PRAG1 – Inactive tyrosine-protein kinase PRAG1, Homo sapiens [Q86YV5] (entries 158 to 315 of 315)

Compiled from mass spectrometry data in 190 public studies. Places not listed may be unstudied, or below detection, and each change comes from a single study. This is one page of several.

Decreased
• HCMV infection (48 h) vs mock, in wild-type cells [human HFF-1 foreskin fibroblasts]: 1.9× (n=4)
• HCMV infection (72 h) vs mock, in wild-type cells [human HFF-1 foreskin fibroblasts]: 2× (n=4)
• NCGC-6782 (1 µM, 24 h) vs DMSO [human HT-1080 cells]: 1.5× (n=4)
• serum starvation (0.01% FBS, 1 day) vs complete medium [proliferative early-passage human IMR90 lung fibroblasts]: 1.5× (n=3)
• induced hepatocytes vs iPSCs, both control [induced hepatocytes differentiated from human iPSCs in culture vs human induced pluripotent stem cells]: 1.5× (n=5)
• Ngn2-induced neurons (18 days) vs hiPSCs [human hiPSC-derived Ngn2-induced neurons vs human hiPSCs]: 2× (n=2)
• day 7 of neuronal induction vs undifferentiated iPSCs [human iPSC-derived cells carrying doxycycline-inducible NGN2, cultured feeder-free]: 1.5× (n=3)
• day 11 of differentiation vs day 0 iPSCs [human Ff-I01 iPSCs differentiated into hepatocyte-like cells in 2D culture]: 2.1× (n=3)
• day 13 of differentiation vs day 0 iPSCs [human Ff-I01 iPSCs differentiated into hepatocyte-like cells in 2D culture]: 1.9× (n=3)
• tamoxifen-resistant (TAMR) vs parental, both serum-starved and unstimulated [human MCF7 breast cancer cells]: 1.9× (n=3)
• actinomycin D (18 h) vs untreated [human MDA-MB-231 breast cancer cells]: 4.1× (n=5)
• RMC-7977 (24 h) vs DMSO [human PANC-1 pancreatic cancer cells]: 1.8× (n=3)
• RMC-7977 (168 h) vs DMSO [human PANC-1 pancreatic cancer cells]: 3× (n=3)
• CDS2 knockout vs control sgRNA [human SK-MEL-2 melanoma cells]: 1.6× (n=4)
• MVA infection (12 h) vs mock-infected (12 h) [PMA-differentiated human THP-1 macrophages]: 1.3× (n=2)
• MVA infection with cytosine arabinoside (12 h) vs mock-infected (12 h) [PMA-differentiated human THP-1 macrophages]: 1.3× (n=2)
• TBXT-inhibiting DARPin D4 vs control DARPin E3_5, both with non-targeting sgRNA [human UM-Chor1 chordoma cells expressing Cas9]: 1.6× (n=3)
• TBXT-inhibiting DARPin D4 vs control DARPin E3_5, both with IGFBP3 knockout [human UM-Chor1 chordoma cells expressing Cas9]: 1.6× (n=3)

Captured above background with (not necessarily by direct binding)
• FLAG-CSK pull-down vs empty vector [anti-FLAG pull-downs from human HCT116 cells]: 36× (n=6)
• UltraID-MALT1 wild type vs UltraID-P2A-MALT1 control [streptavidin pull-downs of biotin-labelled proteins from MALT1-knockout Jurkat cells reconstituted with UltraID constructs]: quantified only in UltraID-MALT1 wt (n=3)
• V5-CT45 pull-down vs V5 alone [anti-V5 pull-downs from human OVCAR5 ovarian cancer cells]: quantified only in OVCAR5 V5-CT45 (n=3)
• G3BP1-APEX vs NES-APEX pull-down, both with DMSO and arsenate stress [streptavidin pull-downs of APEX-biotinylated proteins from tetracycline-induced human U2OS cells under sodium arsenate stress]: 2.5× (n=3)

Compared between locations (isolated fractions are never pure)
• late vs early endosomes, infected without amphotericin B [Homo sapiens A549 cells]: 2.4× lower (n=3)
• foreskin fibroblasts vs H9 embryonic stem cells [Homo sapiens]: 1.7× higher (n=3)
• small extracellular vesicles vs cell lysate [human SW480 colorectal cancer cells]: quantified only in SW480 sEV (n=3)
• large extracellular vesicles vs cell lysate [human SW480 colorectal cancer cells]: quantified only in SW480 lEV (n=3)
• small extracellular vesicles vs cell lysate [human SW620 colorectal cancer cells]: quantified only in SW620 sEV (n=3)
• large extracellular vesicles vs cell lysate [human SW620 colorectal cancer cells]: quantified only in SW620 lEV (n=3)
• small membrane-bound remnants vs cell lysate [human SW620 colorectal cancer cells]: quantified only in SW620 sMB-R (n=3)

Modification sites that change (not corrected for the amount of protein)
• S135 phosphorylation (Q86YV5): 10% serum (10 min) vs untreated [human ML-1 cells]: 1.9× lower (n=4)
• S148 phosphorylation (Q86YV5): 10% serum (10 min) vs untreated [human BT-474 cells]: 2× higher (n=4)
• S148 phosphorylation (Q86YV5): MRTX1257 (24 h) vs DMSO [human NCI-H358 lung cancer cells]: 1.8× lower (n=4)
• S148 phosphorylation (Q86YV5): MRTX1257 (24 h) vs DMSO [human MIA PaCa-2 pancreatic cancer cells]: 1.8× lower (n=4)
• S148 phosphorylation (Q86YV5): 4 days vs 0 min of differentiation [human pluripotent stem cells differentiating into cerebral organoids]: 1.8× lower (n=4)
• S148 phosphorylation (Q86YV5): 8 days vs 0 min of differentiation [human pluripotent stem cells differentiating into cerebral organoids]: 1.7× lower (n=4)
• S148 phosphorylation (Q86YV5): MRTX1257 (24 h) vs DMSO [human SW837 colorectal cancer cells]: 1.4× lower (n=4)
• S206 phosphorylation (Q86YV5): 30 min anti-IgM stimulation vs unstimulated, both with DMSO solvent [human BL-2 Burkitt lymphoma cells]: 1.7× higher (n=2)
• S231 phosphorylation (Q86YV5): 10% serum (10 min) vs untreated [human BT-474 cells]: 2.8× lower (n=4)
• S263 phosphorylation (Q86YV5): 10% serum (10 min) vs untreated [human BT-474 cells]: 19× higher (n=4)
• S263 phosphorylation (Q86YV5): 10% serum (10 min) vs untreated [human cardiac myocytes (HCM) in culture]: 5.2× lower (n=4)
• S285 phosphorylation (Q86YV5): ZNF217 knockout vs wild type [human RC-K8 lymphoma cell clones]: 1.7× higher (n=4)
• S463 phosphorylation (Q86YV5): 10% serum (10 min) vs untreated [human cardiac myocytes (HCM) in culture]: 1.9× lower (n=4)
• S463 phosphorylation (Q86YV5): 10% serum (10 min) vs untreated [human DLD-1 cells]: 2.2× lower (n=4)
• S463 phosphorylation (Q86YV5): 10% serum (10 min) vs untreated [human HaCaT cells]: 35× lower (n=4)
• S492 phosphorylation (Q86YV5): 10% serum (10 min) vs untreated [human ML-1 cells]: 4.4× higher (n=4)
• S510 phosphorylation (Q86YV5): 10% serum (10 min) vs untreated [human BT-474 cells]: 1.7× lower (n=4)
• S510 phosphorylation (Q86YV5): doxycycline-induced KRAS G12D vs vehicle [human iPSC-derived alveolar epithelial type 2 cells carrying doxycycline-inducible KRAS G12D]: 1.4× lower (n=4)
• S510 phosphorylation (Q86YV5): LB-100 (4 µM, 12 h) vs untreated [human SW-480 colorectal adenocarcinoma cells]: 1.7× higher (n=4)
• S53 phosphorylation (Q86YV5): 10% serum (10 min) vs untreated [human DLD-1 cells]: 3.6× lower (n=4)
• S53 phosphorylation (Q86YV5): 10% serum (10 min) vs untreated [human HaCaT cells]: 7.6× lower (n=4)
• S696 phosphorylation (Q86YV5): hypoxia and glucose deprivation vs normoxia and glucose-replete [human 5637 bladder cancer cells]: 3.8× higher (n=3)
• S696 phosphorylation (Q86YV5): 30 min anti-IgM stimulation vs unstimulated, both with DMSO solvent [human BL-2 Burkitt lymphoma cells]: 1.7× lower (n=2)
• S696 phosphorylation (Q86YV5): 10% serum (10 min) vs untreated [human BT-474 cells]: 1.7× lower (n=4)
• S696 phosphorylation (Q86YV5): cisplatin for 24 h vs untreated, V5 control cells [human OVCAR5 ovarian cancer cells]: 2.9× lower (n=4)
• S696 phosphorylation (Q86YV5): DYRK1B-SFB overexpression (doxycycline, 36 h) vs DYRK1B control line [human RPE1 epithelial cells]: 1.8× higher (n=2)
• S696 phosphorylation (Q86YV5): 1 day vs 0 min of differentiation [human pluripotent stem cells differentiating into cerebral organoids]: 1.5× lower (n=4)
• S696 phosphorylation (Q86YV5): 8 days vs 0 min of differentiation [human pluripotent stem cells differentiating into cerebral organoids]: 1.8× lower (n=4)
• S712 phosphorylation (Q86YV5): DYRK1B-SFB overexpression (doxycycline, 36 h) vs DYRK1B control line [human RPE1 epithelial cells]: 1.4× higher (n=2)
• S712 phosphorylation (Q86YV5): SCF (30 min) vs untreated [human skin-derived mast cells cultured from skin]: 3.2× higher (n=3)
• S712 phosphorylation (Q86YV5): SCF (30 min) vs untreated [human skin-derived mast cells cultured from foreskin tissue]: 3.2× higher (n=3)
• S729 phosphorylation (Q86YV5): vvDD-IL2 vaccinia virus infection vs mock [human PANC-1 pancreatic carcinoma cells]: 1.4× lower (n=4)
• S729 phosphorylation (Q86YV5): 1 day vs 0 min of differentiation [human pluripotent stem cells differentiating into cerebral organoids]: 1.6× lower (n=4)
• S729 phosphorylation (Q86YV5): 4 days vs 0 min of differentiation [human pluripotent stem cells differentiating into cerebral organoids]: 1.4× lower (n=4)
• S729 phosphorylation (Q86YV5): 8 days vs 0 min of differentiation [human pluripotent stem cells differentiating into cerebral organoids]: 2× lower (n=4)
• S731 phosphorylation (Q86YV5): vvDD-IL2 vaccinia virus infection vs mock [human PANC-1 pancreatic carcinoma cells]: 1.7× higher (n=4)
• S737 phosphorylation (Q86YV5): cisplatin for 24 h vs untreated, V5-CT45 cells [human OVCAR5 ovarian cancer cells]: 3× higher (n=4)
• S737 phosphorylation (Q86YV5): ETC-159 (56 h) vs vehicle [orthotopic xenograft tumours of human HPAF-II pancreatic cancer cells in NSG mice]: 2.1× lower (n=5)
• S740 phosphorylation (Q86YV5): 10% serum (10 min) vs untreated [human BT-474 cells]: 3× lower (n=4)
• S740 phosphorylation (Q86YV5): 10% serum (10 min) vs untreated [human cardiac myocytes (HCM) in culture]: 2.2× lower (n=4)
• S740 phosphorylation (Q86YV5): 10% serum (10 min) vs untreated [human DLD-1 cells]: 2.3× lower (n=4)
• S740 phosphorylation (Q86YV5): MRTX1257 (24 h) vs DMSO [human NCI-H358 lung cancer cells]: 1.5× higher (n=4)
• S740 phosphorylation (Q86YV5): cisplatin for 24 h vs untreated, V5-CT45 cells [human OVCAR5 ovarian cancer cells]: 1.9× higher (n=4)
• S740 phosphorylation (Q86YV5): DYRK1A(WT)-SFB overexpression vs parental [human RPE-1 retinal pigment epithelial cells]: 2× higher (n=4)
• S740 phosphorylation (Q86YV5): kinase-dead DYRK1A(K188R)-SFB vs wild-type DYRK1A-SFB overexpression [human RPE-1 retinal pigment epithelial cells]: 1.8× lower (n=4)
• S740 phosphorylation (Q86YV5): SCF (8 min) vs untreated [human skin-derived mast cells cultured from skin]: 2.1× lower (n=3)
• S740 phosphorylation (Q86YV5): SCF (8 min) vs untreated [human skin-derived mast cells cultured from foreskin tissue]: 2.1× lower (n=3)
• S743 phosphorylation (Q86YV5): 30 min anti-IgM stimulation vs unstimulated, both with DMSO solvent [human BL-2 Burkitt lymphoma cells]: 1.6× higher (n=2)
• S743 phosphorylation (Q86YV5): 10% serum (10 min) vs untreated [human DLD-1 cells]: 7.1× lower (n=4)
• S745 phosphorylation (Q86YV5): 30 min anti-IgM stimulation vs unstimulated, both with DMSO solvent [human BL-2 Burkitt lymphoma cells]: 1.9× higher (n=2)
• S745 phosphorylation (Q86YV5): 10% serum (10 min) vs untreated [human BT-474 cells]: 2× higher (n=4)
• S745 phosphorylation (Q86YV5): VEGFA (15 min) vs untreated [human coronary artery endothelial cells in culture]: 2.4× higher (n=4)
• S745 phosphorylation (Q86YV5): 10% serum (10 min) vs untreated [human DLD-1 cells]: 2.8× higher (n=4)
• S745 phosphorylation (Q86YV5): MRTX1257 (24 h) vs DMSO [human NCI-H358 lung cancer cells]: 1.5× lower (n=4)
• S745 phosphorylation (Q86YV5): 10% serum (10 min) vs untreated [human HaCaT cells]: 2.5× higher (n=4)
• S745 phosphorylation (Q86YV5): activation for 15 min vs unstimulated [human Jurkat T cells]: 1.9× higher (n=3)
• S745 phosphorylation (Q86YV5): activation for 6 h vs unstimulated [human Jurkat T cells]: 2.5× higher (n=3)
• S745 phosphorylation (Q86YV5): activation for 18 h vs unstimulated [human Jurkat T cells]: 2.2× higher (n=3)
• S745 phosphorylation (Q86YV5): MRTX1257 (24 h) vs DMSO [human MIA PaCa-2 pancreatic cancer cells]: 1.3× lower (n=4)
• S745 phosphorylation (Q86YV5): 10% serum (10 min) vs untreated [human ML-1 cells]: 1.6× higher (n=4)
• S745 phosphorylation (Q86YV5): cisplatin for 24 h vs untreated, V5-CT45 cells [human OVCAR5 ovarian cancer cells]: 1.6× higher (n=4)
• S745 phosphorylation (Q86YV5): DYRK1A(WT)-SFB overexpression vs parental [human RPE-1 retinal pigment epithelial cells]: 2.1× higher (n=4)
• S745 phosphorylation (Q86YV5): kinase-dead DYRK1A(K188R)-SFB vs wild-type DYRK1A-SFB overexpression [human RPE-1 retinal pigment epithelial cells]: 1.8× lower (n=4)
• S745 phosphorylation (Q86YV5): SCF (8 min) vs untreated [human skin-derived mast cells cultured from skin]: 3.9× higher (n=3)
• S745 phosphorylation (Q86YV5): SCF (30 min) vs untreated [human skin-derived mast cells cultured from skin]: 8.4× higher (n=3)
• S745 phosphorylation (Q86YV5): SCF (8 min) vs untreated [human skin-derived mast cells cultured from foreskin tissue]: 6.6× higher (n=3)
• S745 phosphorylation (Q86YV5): SCF (30 min) vs untreated [human skin-derived mast cells cultured from foreskin tissue]: 8.4× higher (n=3)
• S745 phosphorylation (Q86YV5): 1 day vs 0 min of differentiation [human pluripotent stem cells differentiating into cerebral organoids]: 1.4× lower (n=4)
• S745 phosphorylation (Q86YV5): 4 days vs 0 min of differentiation [human pluripotent stem cells differentiating into cerebral organoids]: 1.7× lower (n=4)
• S745 phosphorylation (Q86YV5): 8 days vs 0 min of differentiation [human pluripotent stem cells differentiating into cerebral organoids]: 1.5× lower (n=4)
• S745 phosphorylation (Q86YV5): hypoxia and glucose deprivation vs normoxia and glucose-replete [human T24 bladder cancer cells]: 3.1× lower (n=3)
• S771 and/or S782 phosphorylation (Q86YV5): doxycycline-induced KRAS G12D vs vehicle [human iPSC-derived alveolar epithelial type 2 cells carrying doxycycline-inducible KRAS G12D]: 1.4× higher (n=4)
• S782 phosphorylation (Q86YV5): MRTX1257 (24 h) vs DMSO [human NCI-H358 lung cancer cells]: 1.4× lower (n=4)
• S782 phosphorylation (Q86YV5): MRTX1257 (24 h) vs DMSO [human MIA PaCa-2 pancreatic cancer cells]: 1.4× lower (n=4)
• S800 phosphorylation (Q86YV5): 10% serum (10 min) vs untreated [human DLD-1 cells]: 310× lower (n=4)
• S800 phosphorylation (Q86YV5): additional 10% serum (10 min) vs untreated [human SU-DHL-4 cells]: 17000× lower (n=4)
• S805 phosphorylation (Q86YV5): LB-100 (4 µM, 12 h) vs untreated [human SW-480 colorectal adenocarcinoma cells]: 1.7× higher (n=4)
• S826 phosphorylation (Q86YV5): 10% serum (10 min) vs untreated [human BT-474 cells]: 1.7× lower (n=4)
• S826 phosphorylation (Q86YV5): 10% serum (10 min) vs untreated [human HaCaT cells]: 1.5× higher (n=4)
• S826 phosphorylation (Q86YV5): LB-100 (4 µM, 12 h) vs untreated [human SW-480 colorectal adenocarcinoma cells]: 1.5× higher (n=4)
• S827 phosphorylation (Q86YV5): 10% serum (10 min) vs untreated [human BT-474 cells]: 23× higher (n=4)
• S827 phosphorylation (Q86YV5): DYRK1A(WT)-SFB overexpression vs parental [human RPE-1 retinal pigment epithelial cells]: 4.7× higher (n=4)
• S827 phosphorylation (Q86YV5): kinase-dead DYRK1A(K188R)-SFB vs wild-type DYRK1A-SFB overexpression [human RPE-1 retinal pigment epithelial cells]: 3.1× lower (n=4)
• S827 phosphorylation (Q86YV5): SCF (8 min) vs untreated [human skin-derived mast cells cultured from skin]: quantified only in SCF 8 min (n=3)
• S837 phosphorylation (Q86YV5): 10% serum (10 min) vs untreated [human cardiac myocytes (HCM) in culture]: 6.9× lower (n=4)
• S844 phosphorylation (Q86YV5): 30 min anti-IgM stimulation vs unstimulated, both with DMSO solvent [human BL-2 Burkitt lymphoma cells]: 1.8× higher (n=2)
• S852 phosphorylation (Q86YV5): 10% serum (10 min) vs untreated [human HaCaT cells]: 6.1× higher (n=4)
• S867 phosphorylation (Q86YV5): 10% serum (10 min) vs untreated [human BT-474 cells]: 2.6× lower (n=4)
• S867 phosphorylation (Q86YV5): additional 10% serum (10 min) vs untreated [human SU-DHL-4 cells]: 9× higher (n=4)
• S877 phosphorylation (Q86YV5): ZNF217 knockout vs wild type [human RC-K8 lymphoma cell clones]: 2.5× higher (n=4)
• S878 phosphorylation (Q86YV5): hypoxia and glucose deprivation vs normoxia and glucose-replete [human 5637 bladder cancer cells]: 3.9× higher (n=3)
• S878 phosphorylation (Q86YV5): 10% serum (10 min) vs untreated [human HaCaT cells]: 1.9× higher (n=4)
• S878 phosphorylation (Q86YV5): cisplatin for 24 h vs untreated, V5-CT45 cells [human OVCAR5 ovarian cancer cells]: 4.1× lower (n=4)
• S878 phosphorylation (Q86YV5): LB-100 (4 µM, 12 h) vs untreated [human SW-480 colorectal adenocarcinoma cells]: 1.5× higher (n=4)
• S889 phosphorylation (Q86YV5): ZNF217 knockout vs wild type [human RC-K8 lymphoma cell clones]: 2.1× higher (n=4)
• S907 phosphorylation (Q86YV5): 10% serum (10 min) vs untreated [human cardiac myocytes (HCM) in culture]: 13× lower (n=4)
• S907 phosphorylation (Q86YV5): 10% serum (10 min) vs untreated [human DLD-1 cells]: 2.6× lower (n=4)
• S907 phosphorylation (Q86YV5): 10% serum (10 min) vs untreated [human HaCaT cells]: 2.7× lower (n=4)
• S907 phosphorylation (Q86YV5): 10% serum (10 min) vs untreated [human MIA PaCa-2 cells]: 4× lower (n=4)
• S907 phosphorylation (Q86YV5): ZNF217 knockout vs wild type [human RC-K8 lymphoma cell clones]: 2× higher (n=4)
• T1227 phosphorylation (Q86YV5): 30 min anti-IgM stimulation vs unstimulated, both with DMSO solvent [human BL-2 Burkitt lymphoma cells]: 1.5× lower (n=2)
• T1227 phosphorylation (Q86YV5): 10% serum (10 min) vs untreated [human cardiac myocytes (HCM) in culture]: 5.3× lower (n=4)
• T1227 phosphorylation (Q86YV5): 1 day vs 0 min of differentiation [human pluripotent stem cells differentiating into cerebral organoids]: 1.5× lower (n=4)
• T1227 phosphorylation (Q86YV5): 4 days vs 0 min of differentiation [human pluripotent stem cells differentiating into cerebral organoids]: 2.3× lower (n=4)
• T1227 phosphorylation (Q86YV5): 8 days vs 0 min of differentiation [human pluripotent stem cells differentiating into cerebral organoids]: 2.4× lower (n=4)
• T203 phosphorylation (Q86YV5): 10% serum (10 min) vs untreated [human cardiac myocytes (HCM) in culture]: 2.2× higher (n=4)
• T217 phosphorylation (Q86YV5): 10% serum (10 min) vs untreated [human ML-1 cells]: 7.3× lower (n=4)
• T632 phosphorylation (Q86YV5): 10% serum (10 min) vs untreated [human cardiac myocytes (HCM) in culture]: 1.9× lower (n=4)
• T632 phosphorylation (Q86YV5): 10% serum (10 min) vs untreated [human DLD-1 cells]: 1.5× lower (n=4)
• T801 phosphorylation (Q86YV5): 10% serum (10 min) vs untreated [human cardiac myocytes (HCM) in culture]: 110× lower (n=4)
• T801 phosphorylation (Q86YV5): 10% serum (10 min) vs untreated [human HaCaT cells]: 1200× lower (n=4)
• Y132 phosphotyrosine (Q86YV5): pirtobrutinib vs DMSO in BTK L528W cells [human TMD8 lymphoma cells expressing BTK]: 1.7× lower (n=3)
• Y132 tyrosine phosphorylation (Q86YV5): 3-IB-PP1 (15 min) vs DMSO [human TMD8 B-cell lymphoma cells expressing analog-sensitive CSK-T266G]: 5.8× higher (n=2)
• Y197 phosphorylation (Q86YV5): 30 min anti-IgM stimulation vs unstimulated, both with DMSO solvent [human BL-2 Burkitt lymphoma cells]: 3.8× higher (n=2)
• Y197 tyrosine phosphorylation (Q86YV5): 3-IB-PP1 (15 min) vs DMSO [human TMD8 B-cell lymphoma cells expressing analog-sensitive CSK-T266G]: 4.9× higher (n=2)
• Y197 tyrosine phosphorylation (Q86YV5): 3-IB-PP1 (120 min) vs DMSO [human TMD8 B-cell lymphoma cells expressing analog-sensitive CSK-T266G]: 2× higher (n=2)
• Y253 phosphorylation (Q86YV5): regorafenib, selumetinib, vemurafenib and GDC-0994 combination vs vehicle [human SW620 colorectal carcinoma cells]: 2× higher (n=2)
• Y413 tyrosine phosphorylation (Q86YV5): CSK inhibitor (15 min) vs DMSO [human DOHH2 B-cell lymphoma cells]: 1.6× higher (n=3)
• Y413 phosphorylation (Q86YV5): osimertinib-resistant AZR4 vs sensitive parental, both DMSO-treated [human H1975 lung adenocarcinoma cells]: 2× lower (n=3)
• Y413 phosphorylation (Q86YV5): imatinib-resistant ImR vs parental K562, both drug-free [human K562 chronic myeloid leukemia cells and their imatinib-resistant derivative ImR]: 5× lower (n=4)
• Y413 phosphorylation (Q86YV5): imatinib vs untreated in K562 [human K562 chronic myeloid leukemia cells and their imatinib-resistant derivative ImR]: 3.3× lower (n=4)
• Y413 phosphotyrosine (Q86YV5): BTK L528W vs wild-type BTK, both DMSO-treated [human TMD8 lymphoma cells expressing BTK]: 1.7× higher (n=2)
• Y413 phosphotyrosine (Q86YV5): pirtobrutinib vs DMSO in wild-type BTK cells [human TMD8 lymphoma cells expressing BTK]: 2.5× higher (n=2)
• Y413 phosphotyrosine (Q86YV5): pirtobrutinib vs DMSO in BTK L528W cells [human TMD8 lymphoma cells expressing BTK]: 1.4× higher (n=3)
• Y413 tyrosine phosphorylation (Q86YV5): CSK inhibitor (15 min) vs DMSO [human TMD8 B-cell lymphoma cells]: 1.6× higher (n=3)
• Y413 phosphotyrosine (Q86YV5): ETC-159 (56 h) vs vehicle [orthotopic xenograft tumours of human HPAF-II pancreatic cancer cells in NSG mice]: 1.6× higher (n=5)
• Y489 phosphotyrosine (Q86YV5): dasatinib (2 h) vs untreated [human 786-O renal cell carcinoma cells]: 5.4× lower (n=2)
• Y489 tyrosine phosphorylation (Q86YV5): 3-IB-PP1 (15 min) vs DMSO [human TMD8 B-cell lymphoma cells expressing analog-sensitive CSK-T266G]: 4.3× higher (n=2)
• Y864 tyrosine phosphorylation (Q86YV5): 3-IB-PP1 (15 min) vs DMSO [human TMD8 B-cell lymphoma cells expressing analog-sensitive CSK-T266G]: 3.4× higher (n=2)